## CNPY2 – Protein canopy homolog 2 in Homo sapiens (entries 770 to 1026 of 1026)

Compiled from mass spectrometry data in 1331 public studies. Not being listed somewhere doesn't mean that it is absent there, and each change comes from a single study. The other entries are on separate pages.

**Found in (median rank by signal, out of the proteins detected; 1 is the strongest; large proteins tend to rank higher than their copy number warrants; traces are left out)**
A673 cells: no. 3200 of 5900 (2 studies, 3000 to 3300)
intermediate monocytes: no. 2700 of 4100 (1 study)
left atrium: no. 3200 of 5300 (1 study)
soleus muscle: no. 3400 of 5800 (1 study)
D283 Med cells: no. 4400 of 9600 (1 study)
dermal microvascular endothelial cells: no. 3700 of 6500 (1 study)
kidney tubules: no. 3300 of 5000 (1 study)
cultured breast cell line: no. 4100 of 6900 (1 study)
mammary xenograft tumor (Homo sapiens with Mus musculus): no. 4500 of 8100 (1 study)
KM12L4a cells: no. 3800 of 5600 (1 study)
fibroblasts (Homo sapiens with Murine respirovirus): no. 4400 of 7300 (1 study)
OCI-Ly1 cells: no. 4700 of 7900 (1 study)
NCI-H929 cells: no. 4900 of 8500 (1 study)
JJN-3 cells: no. 5000 of 8400 (1 study)

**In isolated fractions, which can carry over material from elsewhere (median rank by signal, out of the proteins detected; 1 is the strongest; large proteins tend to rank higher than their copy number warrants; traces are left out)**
HEK293T cells, lysosomes: no. 31 of 2700 (1 study)
K562 cells, mitochondria soluble fraction: no. 140 of 2200 (1 study)
NGP cells, plasma membrane: no. 240 of 5500 (1 study)
DOK cells, migrasomes: no. 160 of 2300 (1 study)
HEK293T cells, REEP5-positive ER membrane vesicles: no. 210 of 3700 (1 study)
IMR-5 cells, plasma membrane: no. 240 of 4500 (1 study)
neuroblastoma xenograft, plasma membrane: no. 260 of 4300 (1 study)
NB-EBC1 cells, plasma membrane: no. 280 of 5000 (1 study)
placenta, culture medium: no. 78 of 360 (1 study)
MDA-MB-231 cells, membranes: no. 280 of 4300 (1 study)
A549 cells, early endosomes (Homo sapiens with Influenza A virus): no. 390 of 7400 (1 study)
HEK293 cells, mitochondria: no. 310 of 3400 (5 studies, 160 to 800)
SW480 cells, culture medium: no. 380 of 5100 (1 study)
SH-SY5Y cells, extracellular neuromelanin-like granules: no. 240 of 1900 (1 study)
THP-1 cells, culture medium: no. 260 of 2000 (1 study)
SH-SY5Y cells, plasma membrane: no. 420 of 4600 (1 study)
A549 cells, late endosomes (Homo sapiens with Influenza A virus): no. 550 of 7200 (1 study)
BxPC-3 cells, culture medium: no. 330 of 2600 (1 study)
HEK293 cells, soluble fraction: no. 440 of 4300 (1 study)
THP-1 macrophages, lipid droplets: no. 270 of 1600 (1 study)
NCCIT cells, membranes: no. 400 of 3400 (1 study)
HEK293F cells, microsomes: no. 440 of 3500 (1 study)
Kelly cells, plasma membrane: no. 480 of 3400 (1 study)
HEK293F cells, cytoplasm: no. 660 of 5700 (1 study)
MCF7 cells, membrane and organelle fraction: no. 370 of 1800 (1 study)
HEK293 cells, culture medium: no. 310 of 1300 (1 study)
bone marrow mesenchymal stromal cells, culture medium: no. 390 of 1900 (1 study)
3D bone model, culture medium: no. 430 of 2300 (1 study)
retinal pigment epithelium, mitochondria-enriched fraction: no. 610 of 4100 (1 study)
aorta, anion exchange early peak: no. 330 of 1200 (1 study)
HCT116 cells, nucleus: no. 670 of 4700 (1 study)
glioblastoma cells, mitochondria-associated membranes: no. 850 of 7500 (1 study)
SK-N-BE(2)-C cells, plasma membrane: no. 710 of 4900 (1 study)
K562 cells, mitochondria insoluble fraction: no. 520 of 2700 (1 study)
prostate cancer cells, culture medium: no. 610 of 3600 (2 studies, 240 to 980)
K562 cells, mitochondria: no. 580 of 3100 (1 study)
liver, microsomes: no. 650 of 3800 (1 study)
breast cancer cell lines, culture medium: no. 410 of 1500 (1 study)
HEK293T cells, mitochondria: no. 560 of 2700 (1 study)
adipose-derived mesenchymal stromal cells, culture medium: no. 670 of 3700 (2 studies, 260 to 1100)
HPDE cells, culture medium: no. 490 of 2000 (1 study)
pancreatic ductal adenocarcinoma cells, secretome: no. 620 of 3100 (1 study)
16HBE14o- cells, microvesicles: no. 680 of 3800 (1 study)
HEK293T cells, SEC61b-positive ER membrane vesicles: no. 460 of 1700 (1 study)
NBL-S cells, plasma membrane: no. 780 of 4800 (1 study)
HCT116 cells, membranes: no. 690 of 3800 (1 study)
retina, RIPA buffer extract: no. 770 of 4600 (1 study)
engineered vascular tissue, soluble extract: no. 1100 of 8100 (1 study)
foreskin fibroblasts, cytoplasm: no. 920 of 5900 (1 study)
mesenchymal stromal cells, extracellular vesicles: no. 560 of 2200 (1 study)
pancreatic stellate cells, culture medium: no. 570 of 2100 (1 study)
HEK293 cells, cytosol: no. 730 of 3500 (1 study)
stem cells from human exfoliated deciduous teeth, culture medium: no. 570 of 2100 (1 study)
HAP1 cells, mitochondria: no. 670 of 2700 (1 study)
colorectal cancer cell lines, culture medium: no. 830 of 4100 (1 study)
retina, lysis buffer extract: no. 880 of 4400 (1 study)
NLF cells, plasma membrane: no. 870 of 4300 (1 study)
HCT116 cells, cytoplasm: no. 770 of 3200 (1 study)
dental pulp stem cells, culture medium: no. 650 of 2300 (1 study)
PC-3 cells, membranes: no. 920 of 4600 (1 study)
HD-MB03 cells, nucleus: no. 640 of 2200 (1 study)
BEAS-2B cells, cytoplasm: no. 850 of 3800 (1 study)
virions (Zaire ebolavirus with Homo sapiens): no. 800 of 3300 (1 study)
SK-N-AS cells, plasma membrane: no. 920 of 4400 (1 study)
N/TERT keratinocytes, cell surface: no. 750 of 2800 (1 study)
ARPE-19 cells, early endosomes: no. 750 of 2600 (1 study)
ASC52telo cells, extracellular vesicles: no. 910 of 3700 (1 study)
cancer-associated fibroblasts, culture medium: no. 960 of 4100 (1 study)
LS1034 cells, culture medium: no. 1100 of 5700 (1 study)
fibroblasts, mitochondria-enriched membranes: no. 840 of 3100 (1 study)
brain white matter, myelin: no. 1100 of 4600 (1 study)
vascular smooth muscle cells, extracellular vesicles: no. 1100 of 3900 (1 study)
U2OS cells, mitochondria-enriched membranes: no. 1100 of 3900 (1 study)
kidney organoids, cellular fraction: no. 1100 of 4100 (1 study)
lung cancer cell lines, culture medium: no. 1100 of 4100 (1 study)
HEK293T cells, microsomes: no. 1400 of 6400 (1 study)
HEK293T cells, extracellular vesicles: no. 1200 of 4200 (1 study)
IMR-90 cells, soluble fraction: no. 1700 of 7100 (1 study)
metastatic melanoma tissue, extracellular vesicles: no. 1700 of 6000 (1 study)

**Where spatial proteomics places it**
endoplasmic reticulum: U2OS cells, Flp-In 293 cells, MRC-5 cells, fibroblasts, HFFF2 cells, HEK293 cells, THP-1 cells, iNeurons, A549 cells

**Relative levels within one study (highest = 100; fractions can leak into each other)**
hepatocytes 100, hepatic stellate cells 38, Kupffer cells 30, liver sinusoidal endothelial cells 13
HL-60 cells 100, Kasumi-1 cells 69, THP-1 cells 61, ME-1 cells 60, down to SKM-1 cells 12
SK-MEL-3 cells 100, A375 cells 94, RPMI-7951 cells 48, G-361 cells 45, down to SK-MEL-1 cells 25
TT cells 100, SU.86.86 cells 76, COR-L24 cells 55, KYSE-270 cells 48
fractions of trophectoderm stem cells: whole 100, nanovesicles 59
stromal vascular fraction 100, white adipose tissue 87, adipocytes 36
HuH-1 cells 100, Huh7 cells 65, HLE cells 65, SNU-387 cells 65, down to HLF cells 29
MCF7 cells 100, SK-MEL-2 cells 88, NCI-H2030 cells 71, SK-MEL-147 cells 71, down to BLM cells 35
HPAC cells 100, Panc 10.05 cells 70, PANC-1 cells 67, MIA PaCa-2 cells 43, down to SW1990 cells 34
HuH-1 cells 100, Huh7 cells 65, HLE cells 64, SNU-387 cells 64, down to HLF cells 29
GIN8 cells 100, astrocytes 89, GIN28 cells 84, GIN31 cells 32
GIN8 cells membranes 100, GIN28 cells membranes 89, GIN31 cells membranes 78, astrocytes membranes 43
OVSAHO cells 100, CaOV3 cells 63, IGROV1 cells 36, JHOC-5 cells 32, down to KURAMOCHI cells 21
MOLM-16 cells 100, K562 cells 48, NOMO-1 cells 34
BT-549 cells 100, MCF10A cells 77, MDA-MB-231 cells 21
fractions of HEK293T cells: REEP5-positive ER membrane vesicles 100, microsomes 10, whole 5
fractions of HEK293T cells: SEC61b-positive ER membrane vesicles 100, microsomes 22, whole 8
fractions of MDA-MB-231 cells: motile vesicles 100, large extracellular vesicles 70, blebbisomes 38, small extracellular vesicles 1

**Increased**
6 Gy irradiation (48 h) vs untreated, in PBRM1 knockout cells — human 1BR3-hTERT immortalized fibroblasts — 1.6x (n=2)
22Rv1 prostate cancer cells vs benign RWPE-1 cells, both in MEM — human 22Rv1 prostate cancer cells vs human RWPE-1 benign prostate epithelial cells — 2x (n=3)
vemurafenib (24 h) vs untreated — human A375 melanoma cells — 1.8x (n=3)
PR8 virus with NS1 F103/M106 infection vs mock — human A549 cells — 1.5x (n=6)
doxycycline-induced EWSR1-FLI1 knockdown vs untreated — human A673 Ewing sarcoma cells with doxycycline-inducible EWSR1-FLI1 shRNA — 2.8x (n=3)
Crohn's disease affected area vs control — ascending colon biopsies from pediatric patients — 1.7x (n=32)
Crohn's disease affected area vs non-affected area — ascending colon biopsies from pediatric patients — 1.6x (n=32)
SARS-CoV-2 infection vs mock — primary human brain astrocytes cultured from healthy cortical tissue — 1.4x (n=3)
HIV-1 and SARS-CoV-2 co-infection vs mock — primary human brain astrocytes cultured from healthy cortical tissue — 1.3x (n=3)
ancestral SARS-CoV-2 (3 days) vs not infected — human Calu-3 lung adenocarcinoma cells — 2.2x (n=3)
alpha variant SARS-CoV-2 (3 days) vs not infected — human Calu-3 lung adenocarcinoma cells — 1.6x (n=3)
96 h after BCR stimulation vs before stimulation — primary chronic lymphocytic leukemia B cells from peripheral blood of patients, cultured ex vivo — 1.7x (n=6)
interferon gamma (600 ng/ml, 48 h) vs DMSO vehicle control — colorectal cancer patient-derived organoid cells expanded in culture — 1.8x (n=3)
Torin plus ATR inhibitor vs Torin alone — cultured human cells (FamC set) — 1.6x (n=4)
STM METTL3 inhibitor vs DMSO — cultured human cells — 1.4x (n=4)
invasive carcinoma vs FOXJ1-negative epithelium — laser-microdissected epithelial cells from human fallopian tube lesions and high-grade serous carcinoma — 1.5x (n=6)
CSC-enriched spheroids in serum-free 3D culture vs adherent parental cells in serum-containing medium — human HCT116 colorectal cancer cells — 1.8x (n=3)
MRPS27 knockout vs wild type — human HEK293 cells — 1.6x (n=4)
COX6B1 knockout vs wild type — human HEK293 cells — 1.5x (n=3)
day 20 of HC3X differentiation vs day 0 undifferentiated — human induced pluripotent stem cells undergoing hepatogenic differentiation — 1.7x (n=4)
ionizing radiation-induced senescence vs proliferating cells — human hTERT RPE-1 retinal pigment epithelial cells — 1.7x (n=4)
replicative senescent vs proliferative, both ATP-supplemented — NP-40-insoluble fraction of human IMR90 lung fibroblasts — 1.6x (n=4)
Inflachromene (5 days) vs untreated — proliferative early-passage human IMR90 lung fibroblasts — 1.9x (n=3)
FAM134A/B/C triple knockout vs wild type — day-12 induced neurons derived from human H9 embryonic stem cells — 1.8x (n=3)
FAM134A/B/C and TEX264 quadruple knockout vs wild type — day-12 induced neurons derived from human H9 embryonic stem cells — 1.6x (n=3)
FAM134A/B/C, TEX264 and CCPG1 quintuple knockout vs wild type — day-12 induced neurons derived from human H9 embryonic stem cells — 2.8x (n=3)
CCPG1 loss added to FAM134A/B/C and TEX264 quadruple knockout (quintuple vs quadruple knockout) — day-12 induced neurons derived from human H9 embryonic stem cells — 1.7x (n=3)
ATG12 knockout vs wild type — human H9 embryonic stem cell-derived induced neurons at day 20 of differentiation — 1.4x (n=4)
penta ER-phagy receptor knockout vs wild type — human H9 embryonic stem cell-derived induced neurons at day 20 of differentiation — 1.4x (n=4)
JC polyomavirus infection (day 21) vs mock infection — small extracellular vesicles from the supernatant of human iPSC-derived astrocytes — 1.7x (n=4)
day 5 vs day 0 of doxycycline-induced NGN3 differentiation — human NGN3-inducible iPSC-derived neurons (NGN3m line) differentiated in culture — 1.6x (n=3)
day 7 of differentiation vs day 0 iPSCs — human Ff-I01 iPSCs differentiated into hepatocyte-like cells in 2D culture — 2.1x (n=3)
day 9 of differentiation vs day 0 iPSCs — human Ff-I01 iPSCs differentiated into hepatocyte-like cells in 2D culture — 1.5x (n=3)
day 11 of differentiation vs day 0 iPSCs — human Ff-I01 iPSCs differentiated into hepatocyte-like cells in 2D culture — 1.5x (n=3)
day 13 of differentiation vs day 0 iPSCs — human Ff-I01 iPSCs differentiated into hepatocyte-like cells in 2D culture — 2.5x (n=3); this study has 2 more such comparisons
hypoxia (1% O2, 48 h) then 5-day normoxic recovery vs normoxia at day 25 — iPSC-derived kidney organoids at day 25 of differentiation — 1.6x (n=4)
LNCaP prostate cancer cells vs benign RWPE-1 cells, both in MEM — human LNCaP prostate cancer cells vs human RWPE-1 benign prostate epithelial cells — 1.9x (n=3)
compound T (48 h) vs DMSO — human LNCaP cells — 1.5x (n=3)
idiopathic pulmonary fibrosis vs control — lung tissue biopsies from adult patients — 1.7x (n=11)
TGF-β1 (10 days) vs untreated — human MCF10A cells — 1.5x (n=2)
co-culture with neural progenitor cells vs spheroids alone — human MCF-7 breast cancer cells FACS-sorted from 3D spheroids — 1.3x (n=4)
E14 (1 µM, 18 h) vs DMSO — human MM.1S multiple myeloma cells — 1.9x (n=4)
IGF1 supplementation vs none, day 8 of differentiation — primary human myotubes differentiated in culture from skeletal muscle myoblasts in serum-free medium — 2.1x (n=4)
IFN-γ (48 h) vs no IFN-γ, both with PTP4A1 siRNA — human NCI-H1944 lung adenocarcinoma cells — 1.3x (n=3)
doxycycline-induced CDS2 knockout vs DMSO vehicle — human OMM2.5 uveal melanoma cells expressing Cas9 with a doxycycline-inducible CDS2 sgRNA — 1.6x (n=3)
JWJ-01-306 (5 days) vs DMSO — human pancreatic ductal adenocarcinoma cells — 1.7x (n=3)
sotorasib plus JWJ-01-306 vs sotorasib alone (5 days) — human pancreatic ductal adenocarcinoma cells — 1.6x (n=3)
day 59 duct-like organoids vs day 13 pancreatic progenitors — pancreatic cells differentiated in vitro from human embryonic stem cell line HUES8 — 1.4x (n=3)
5 uM brequinar (7 days) vs DMSO — human PaTu-8902 pancreatic cancer cells — 1.3x (n=3)
5 uM brequinar (24 h) vs DMSO — human PaTu-8988T pancreatic cancer cells — 1.5x (n=3)
olaparib plus abiraterone (24 h) vs untreated — patient-derived organoids from metastatic prostate cancer (line B110L) — 1.7x (n=2)
10 µM TBBPA vs DMSO (8 days) — in vitro differentiated human SGBS adipocytes — 2.9x (n=4)
10 µM TCBPA vs DMSO (8 days) — in vitro differentiated human SGBS adipocytes — 1.5x (n=4)
retinoic acid in 10% FBS for 6 days vs undifferentiated — human SH-SY5Y neuroblastoma cells — 1.5x (n=3)
retinoic acid then retinoic acid plus TPA in 10% FBS for 6 days vs undifferentiated — human SH-SY5Y neuroblastoma cells — 1.7x (n=3)
retinoic acid then retinoic acid plus TPA in 3% FBS for 6 days vs undifferentiated — human SH-SY5Y neuroblastoma cells — 1.7x (n=3)
differentiation for 10 days vs undifferentiated, wild type — human SH-SY5Y neuroblastoma cells — 3.7x (n=3)
synovial sarcoma vs undifferentiated pleomorphic sarcoma — formalin-fixed paraffin-embedded soft tissue sarcoma tumours from patients — 1.6x (n=8)
FB23-2 (8 µM, 24 h) vs DMSO — patient-derived SU-DIPGXIII diffuse midline glioma cells — 3x (n=3)
MZ1-resistant vs parental — human SUM159 breast cancer cells — 1.6x (n=4)
oxaliplatin vs untreated, both with OGT knockdown — human SW620 colorectal cancer cells — 1.8x (n=3)
SW620 vs SW480 cells — human SW620 colorectal adenocarcinoma cells vs human SW480 colorectal adenocarcinoma cells — 1.3x (n=3)
MVA infection (12 h) vs mock-infected (12 h) — PMA-differentiated human THP-1 macrophages — 1.5x (n=2)
MVA infection with cytosine arabinoside (12 h) vs mock-infected (12 h) — PMA-differentiated human THP-1 macrophages — 1.4x (n=2)
39 °C vs 37 °C in non-silencing control cells — human U-2 OS osteosarcoma cells — 1.7x (n=4)
IDN-6556 added to TNF plus Smac mimetic (7 h) — culture supernatant of human U937 cells — 4x (n=4)
DON plus prostratin vs untreated — human U937 promonocytic cells — 1.3x (n=3)
reconditioning with whole blood vs decellularized — tissue-engineered human veins — 1.5x (n=15)
etoposide-resistant WERI-ETOR vs parental WERI-RB1 — human WERI-RB1 retinoblastoma cells — 1.9x (n=5)
RAD23B siRNA vs non-targeting control siRNA, in etoposide-induced senescent cells — human WI-38 fibroblasts made senescent by etoposide treatment — 1.6x (n=4)

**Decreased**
dBET6-resistant vs parental — human A1847 ovarian cancer cells — 2.5x (n=4)
thalidomide-degrader-resistant vs parental — human A1847 ovarian cancer cells — 2.3x (n=4)
about 31-33 weeks vs about 26 weeks of gestation — albumin-depleted amniotic fluid from pregnant women — 1.5x (n=7)
3D culture vs 2D culture — human C3A hepatocellular carcinoma cells — 1.5x (n=3)
iTreg vs Th0 polarization, both at 5 days — human CD4+ T cells isolated from blood and cultured in vitro — 1.4x (n=3)
Torin vs DMSO — cultured human cells (FamC set) — 1.5x (n=4)
UVA irradiation (24 h) vs unirradiated — human HaCaT keratinocyte cell line — 1.6x (n=5)
MG132 vs DMSO in complete medium — human HEK293T cells — 1.5x (n=4)
MG132 vs DMSO in cysteine-free medium — human HEK293T cells — 1.7x (n=4)
HNF4A DNA-binding domain deletion vs wild type, at day 9 — hepatic progenitor cells (day 9 of differentiation) derived from human embryonic stem cells — 1.6x (n=4)
HNF4A SUMO consensus motif mutant (K365R, D367A) vs wild type, at day 9 — hepatic progenitor cells (day 9 of differentiation) derived from human embryonic stem cells — 1.6x (n=4)
HNF4A DNA-binding domain deletion vs wild type, at day 16 — immature hepatocytes (day 16 of differentiation) derived from human embryonic stem cells — 1.6x (n=4)
serum-free substitute vs fetal bovine serum at seeding, 3 weeks culture — 3D spheroids of primary human hepatocytes — 1.7x (n=4)
5 uM alpha-amanitin (24 h) vs DMSO control — secretome (conditioned medium) of human Huh-7 cells — 1.3x (n=2)
Ngn2-induced neurons (18 days) vs hiPSCs — human hiPSC-derived Ngn2-induced neurons vs human hiPSCs — 5x (n=2)
day 4 vs day 0 of neuronal differentiation — H9 human embryonic stem cells differentiating into induced neurons by NGN2 induction — 1.6x (n=2)
day 6 vs day 0 of neuronal differentiation — H9 human embryonic stem cells differentiating into induced neurons by NGN2 induction — 1.5x (n=2)
day 8 vs day 0 of neuronal differentiation — H9 human embryonic stem cells differentiating into induced neurons by NGN2 induction — 1.3x (n=2)
day 10 vs day 0 of neuronal differentiation — H9 human embryonic stem cells differentiating into induced neurons by NGN2 induction — 1.3x (n=2)
day 12 vs day 0 of neuronal differentiation — H9 human embryonic stem cells differentiating into induced neurons by NGN2 induction — 1.4x (n=2)
day 40 neurons vs undifferentiated iPSCs — human iPSC-derived NGN2-induced glial-free excitatory neurons (igNeurons) differentiated from iPSCs — 1.8x (n=3)
day 14 of neuronal induction vs undifferentiated iPSCs — human iPSC-derived cells carrying doxycycline-inducible NGN2, cultured feeder-free — 1.7x (n=3)
day 3 of neuronal differentiation vs undifferentiated iPSCs — human KOLF2.1J iPSCs differentiated into neurons in culture — 1.5x (n=5)
day 7 of neuronal differentiation vs undifferentiated iPSCs — human KOLF2.1J iPSCs differentiated into neurons in culture — 1.5x (n=5)
day 28 of neuronal differentiation vs undifferentiated iPSCs — human KOLF2.1J iPSCs differentiated into neurons in culture — 1.8x (n=5)
CDS2 knockout vs control sgRNA — human K562 leukemia cells — 2.1x (n=4)
MDA-MB-231 triple-negative breast cancer cells vs non-tumorigenic MCF-10A cells — human MDA-MB-231 breast cancer cells vs human MCF-10A breast epithelial cells — 3.7x (n=9)
HPV8-E7 wild type vs empty vector — culture supernatant of human N/TERT keratinocytes grown on fibronectin — 1.8x (n=6)
high-grade serous carcinoma vs endometrioid carcinoma — freshly frozen ovarian tumour tissue from patients — 1.6x (n=10)
pancreatic ductal adenocarcinoma vs normal — formalin-fixed paraffin-embedded pancreas tissue from people — 1.9x (n=9)
ST8Sia2 siRNA silencing vs transfection reagent alone, both infected with T. cruzi — human SH-SY5Y neuroblastoma cells infected with Trypanosoma cruzi — 1.7x (n=3)
2 days after wounding vs 1 day after wounding — full-thickness skin biopsies from leg wounds of healthy older adults — 1.4x (n=14)
7 days after wounding vs 1 day after wounding — full-thickness skin biopsies from leg wounds of healthy older adults — 1.6x (n=14)

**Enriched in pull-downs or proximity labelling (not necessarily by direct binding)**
calnexin-HA pull-down vs untagged-cell pull-down, mock-infected — anti-HA pull-downs of ER-enriched post-mitochondrial fractions from human A549 cells — 11x (n=6)
HA lysosome IP vs FLAG control IP, both DMSO-treated — lysosome immunoprecipitates (LysoIP, HA-tagged) from patient-derived glioblastoma stem-like cells vs FLAG-tag control immunoprecipitates from patient-derived glioblastoma stem-like cells — 2x (n=4)
hydroxylamine-treated (S-palmitoylated protein enrichment) vs no hydroxylamine control — acyl-biotin exchange streptavidin pull-downs from human HEK293 cells — 11x (n=4)
GPER1-APEX2 proximity labelling vs APEX2-NES control — streptavidin pull-downs of biotinylated proteins from human HEK293T cells transiently expressing APEX2 fusion proteins — quantified only in GPER1-APEX2 (n=3)
GPER1-APEX2 with estradiol vs APEX2-NES control — streptavidin pull-downs of biotinylated proteins from human HEK293T cells transiently expressing APEX2 fusion proteins — quantified only in GPER1-APEX2 + E2 (n=3)
EMC1-myc (Bpa variants) pull-down vs empty vector control — anti-myc pull-downs from human HEK293T cells — 3.4x (n=4)

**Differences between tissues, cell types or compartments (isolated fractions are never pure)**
embryonal carcinoma cells vs foreskin fibroblasts — Homo sapiens — 1.9x higher (n=3)
primary adipocytes vs stromal vascular fraction — Homo sapiens — 2.3x lower (n=7)
anion exchange early peak vs protein extract — guanidine-HCl extracts of thoracic aortic aneurysm tissue from patients — 60x higher (n=3)
density fraction 4 (endo-lysosomal-enriched EVs) vs fraction 1 (plasma membrane-enriched EVs) — extracellular vesicles isolated by density gradient from postmortem brain tissue of individuals with Alzheimer's disease — 3.2x higher (n=8)
density fraction 8 vs fraction 1 — extracellular vesicles isolated by density gradient from postmortem brain tissue of individuals with Alzheimer's disease — 3.6x higher (n=5)
membrane/organelle fraction vs cytosol, resting cells — Homo sapiens CD4+ T cells — 2.2x higher (n=3)
CD8+ T cells vs B cells — Homo sapiens — 2x lower (n=4)
nucleus vs cytoplasm in mock-infected cells — Homo sapiens cultured cells — 5x lower (n=4)
cultured fibroblasts vs cultured keratinocytes — Homo sapiens — 4.8x higher (n=5)
fibroblasts vs embryonic stem cells — Homo sapiens — 1.6x lower (n=3)
fibroblastic foci vs IPF alveoli — laser-capture microdissected formalin-fixed lung tissue from humans — 1.8x lower (n=12)
fibroblasts vs iPSCs — Homo sapiens — 1.3x lower (n=3)
nuclear vs cytoplasmic fraction, mock-infected — Homo sapiens foreskin fibroblasts — 18x lower (n=3)
nuclear fraction vs cytoplasmic fraction — Homo sapiens HEK293F cells — 10x lower (n=4)
microsomes vs cell lysate — human HEK293T cells expressing cleavable epitope-tagged REEP5 — 1.9x higher (n=3)
microsomes vs cell lysate — human HEK293T cells expressing cleavable epitope-tagged SEC61b — 2.2x higher (n=3)
Huh-7 Lunet hepatoma cells vs HEK293 cells — Homo sapiens — 1.6x higher (n=4)
neurites vs somata, wild-type ZNF804A — Homo sapiens iPSC-derived cortical neurons — 1.5x lower (n=5)
30,000 g pellet vs 10,000 g pellet — extracellular vesicles from conditioned medium of human Jurkat cells — 2.1x lower (n=3)
100,000 g pellet vs 10,000 g pellet — extracellular vesicles from conditioned medium of human Jurkat cells — 3.4x lower (n=3)
KURAMOCHI vs OVSAHO cells — Homo sapiens — 4.9x lower (n=6)
KURAMOCHI vs CAOV3 cells — Homo sapiens — 3.1x lower (n=6)
liver sinusoidal endothelial cells vs hepatocytes — Homo sapiens — 6.5x lower (n=3)
low-density vs normal-density neutrophils, both after surgery — Homo sapiens — 7.6x higher (n=4)
MCF-7 vs HEK293 cells — Homo sapiens — 1.9x higher (n=3)
MoVes vs small EVs — extracellular vesicles from human MDA-MB-231 breast cancer cells — 100x higher (n=3)
monocytes vs CD8+ T cells — Homo sapiens — 3.4x higher (n=4)
hSYN1::dTomato+ neurons vs SOX2::EGFP+ progenitors at day 40 — Homo sapiens — 1.8x lower (n=3)
PC3 vs 22RV1 cells, both vehicle controls in full medium — Homo sapiens — 2.9x lower (n=2)
fibroblast-like synoviocytes vs mesenchymal stromal cells — Homo sapiens — 1.6x lower (n=5)

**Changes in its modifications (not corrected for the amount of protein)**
S115 phosphorylation (Q9Y2B0): DYRK1A(WT)-SFB overexpression vs parental — human RPE-1 retinal pigment epithelial cells — 3.3x higher (n=4)
S115 phosphorylation (Q9Y2B0): 2 µM rosiglitazone vs solvent control — differentiated human SGBS adipocytes at day 12 — 2.1x lower (n=4)
S115 phosphorylation (Q9Y2B0): differentiated adipocytes (solvent) vs preadipocytes — differentiated human SGBS adipocytes at day 12 vs human SGBS preadipocytes — 1.7x higher (n=4)
S115 phosphorylation (Q9Y2B0): 4 days vs 0 min of differentiation — human pluripotent stem cells differentiating into cerebral organoids — 1.8x lower (n=4)
S115 phosphorylation (Q9Y2B0): 8 days vs 0 min of differentiation — human pluripotent stem cells differentiating into cerebral organoids — 2x lower (n=4)
S65 phosphorylation (Q9Y2B0): 10% serum (10 min) vs untreated — human HepG2 cells — 22x higher (n=4)